# Small polar metabolites in cecal contents of chow-fed C57BL/6J mice

Cecal contents from C57BL/6J mice on standard chow were collected after a 2-hour fast. They were profiled by hydrophilic-interaction LC-MS in positive ion mode, which detects amino acids, amines, choline metabolites and acylcarnitines. Material in the cecum combines undigested food, host secretions and bacterial metabolism.

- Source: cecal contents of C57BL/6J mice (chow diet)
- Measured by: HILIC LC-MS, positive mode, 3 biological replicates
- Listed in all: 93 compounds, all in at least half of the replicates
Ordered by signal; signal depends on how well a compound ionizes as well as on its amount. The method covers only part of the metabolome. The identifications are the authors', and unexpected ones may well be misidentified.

- 3-Dehydroxycarnitine
- Choline
- Proline
- Valine
- Isoleucine
- Glutamic acid
- Phenylalanine
- Leucine
- Arginine
- Histamine
- Lysine
- Methionine
- Dimethylarginine
- Citrulline
- Spermidine
- Taurine
- Carnitine
- Betaine
- Thiamine
- Creatine
- Alanine
- Cytosine
- Tyrosine
- Glutamine
- Aspartic acid
- Tryptophan
- Histidine
- SDMA
- Xanthosine
- Adenosine
- Pipecolic acid
- cis-3-Hydroxyproline
- Threonine
- beta-Alanine
- Creatinine
- Putrescine
- Serine
- CAR 2:0
- Acetylcholine
- NMMA
- Nicotinamide
- Deoxyadenosine
- 1-Methylhistamine
- CAR 4:0
- Glycine
- Kynurenic acid
- Sarcosine
- Trimethylamine N-oxide
- Methionine sulfoxide
- Urocanic acid
- Glycerophosphocholine
- N-Acetylhistamine
- Ornithine
- Deoxycytidine
- Phosphocholine
- Serotonin
- CAR 18:1;O
- CAR 18:1
- CAR 18:0
- Aminoisobutyric acid
- Dimethylglycine
- CAR 16:0
- GABA
- Thymidine
- CAR 18:2
- Guanine
- Ureidopropionic acid
- 1-Methylnicotinamide
- Methyl-hydroxyisobutyric acid
- CAR 4:0;O	detected in 2 of 3
- CAR 3:0	detected in 2 of 3
- 5-Hydroxytryptophan
- Anserine
- Asparagine
- 5-Aminolevulinic acid
- Anthranilic acid
- 3-Hydroxyanthranilic acid
- CAR 14:0
- CAR 14:1
- CAR 16:0;O
- N6,N6,N6-Trimethyllysine
- CAR DC3:0
- CAR 5:0
- 5'-Methylthioadenosine
- CAR 20:4
- Histidinol
- CAR 20:0
- CAR 6:0
- CAR 12:0	detected in 2 of 3
- CAR 14:2	detected in 2 of 3
- CAR 5:1	detected in 2 of 3
- Imidazoleacetic acid
- Homocysteine	detected in 2 of 3

Gamma-butyrobetaine (3-dehydroxycarnitine) and choline dominate, with proline, valine and isoleucine next. Spermidine and the amine histamine are also among the more intense signals, consistent with active bacterial amino acid metabolism.